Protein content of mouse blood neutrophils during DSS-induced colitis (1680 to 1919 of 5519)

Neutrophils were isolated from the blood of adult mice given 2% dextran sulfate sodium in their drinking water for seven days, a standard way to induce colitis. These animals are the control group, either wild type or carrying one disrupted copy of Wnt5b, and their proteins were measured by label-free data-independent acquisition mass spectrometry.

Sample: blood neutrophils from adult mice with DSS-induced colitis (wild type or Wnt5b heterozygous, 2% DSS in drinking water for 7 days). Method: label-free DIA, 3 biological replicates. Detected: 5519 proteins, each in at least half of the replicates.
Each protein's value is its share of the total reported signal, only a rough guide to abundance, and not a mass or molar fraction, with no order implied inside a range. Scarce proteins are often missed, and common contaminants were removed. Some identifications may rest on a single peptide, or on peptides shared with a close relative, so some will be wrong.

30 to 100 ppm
* Abcf1
* Abhd5
* Acads
* Acat2
* Aimp2
* Akap13
* Akt1
* Amdhd2
* Ap3b1
* Ap3d1
* Appl1
* Arl1
* Arl6ip5
* Arl8b
* Arpc1a
* Atp5pf
* Atxn2l
* Baz1b
* Bud31
* Ca2
* Calu
* Camk2g
* Cars1
* Cbx5
* Cc2d1b
* Ccar2
* Cd47
* Cd79b
* Cd9
* Cdk11b
* Chmp1a
* Chmp1b1
* Chmp3
* Chtop
* Cisd2
* Comt
* Copg1
* Creb1
* Creld2
* Csde1
* Ctbs
* Ctcf
* Ctsh
* Cul3
* Cyb5r3
* Dctn1
* Dctn3
* Degs1
* Dera
* Derl1
* Dido1
* Dnajb11
* Dnajc2
* Dnajc9
* Dnase2
* Dnmt1
* Dock11
* Dock5
* Dpm3
* Ebp
* Ech1
* Edc4
* Ell
* Epb41
* Epx
* Fcn2
* Fhl3
* Fmr1
* Fyb1
* Gabpa
* Galm
* Gatad2b
* Gfpt1
* Glo1
* Gmds
* Gmppa
* Gnaq
* Golim4
* Gphn
* H3-5/H3-3a
* Hcst
* Herc4
* Hide1
* Hnmt
* Hsdl2
* Iah1
* Ilf3
* Immt
* Isoc1
* Jpt2
* Kif19
* Klc4
* Kpna3
* Lamp1
* Lamtor1
* Lamtor2
* Lig1
* Lman1
* Lmtk2
* Luc7l3
* Mad2l1
* Mafg
* Man2a1
* Map1s
* Map2k3
* Mark2
* Mat2a
* Mbd2
* Mboat7
* Metap2
* Mob3a
* Mocos
* Mocs1
* Mpc2
* Mtch2
* Mtdh
* Mtrex
* Myadm
* Mycbp
* Mydgf
* Myo9b
* Necap2
* Nfam1
* Nfkb1
* Nmral1
* Nubp2
* Nudcd2
* Nudt5
* Nup98
* Nutf2
* Nxt2/Nxt1
* Ogt
* Olfml2b
* Olr1
* Osbpl9
* Pck2
* Pdcl3
* Pdk3
* Pfdn1
* Pfkfb1
* Phf2
* Pik3ap1
* Pilra
* Plekha2
* Pnn
* Pnpo
* Polr2a
* Polr2b
* Polr2c
* Ppm1b
* Ppp2cb
* Ppp2r2a
* Ppp6r3
* Pqbp1
* Prkar1a
* Prodh
* Prpf6
* Prrc1
* Psmd1
* Psmd7
* Pspc1
* Ptpn12
* Ptprj
* Rab11fip1
* Rab31
* Rad21
* Ralb
* Rasa2
* Rbm17
* Rbms1
* Rbx1
* Rida
* Rnf213
* Rnmt
* Rps24
* Rtcb
* Sdcbp
* Sdhb
* Sec11a
* Sec11c
* Sec13
* Septin6
* Sf3b4
* Sin3a
* Slc1a7
* Slc7a5
* Smarcb1
* Smarcd2
* Smarce1
* Smpdl3a
* Smu1
* Snrnp40
* Snrpb2
* Soat1
* Son
* Sort1
* Sptlc1
* Srp54
* Srpk2
* Ssr4
* Stap1
* Stat6
* Svil
* Sytl4
* Taok1
* Tbc1d15
* Tbc1d2
* Tbc1d2b
* Tbpl1
* Tes
* Timm13
* Timm8a1
* Timp2
* Tmcc1
* Tmem167a
* Tollip
* Tomm22
* Tomm70
* Trappc10
* Triobp
* Tuba8
* U2surp
* Ubash3a
* Ube2h
* Ube3a
* Ufd1
* Usp15
* Vapb
* Vkorc1
* Vps45
* Vrk3
* Vti1b
* Vwa5a
* Wbp2
* Wdr18
* Wdr82
* Ythdc1
* Zc3hav1
* Zfand2b
* Znfx1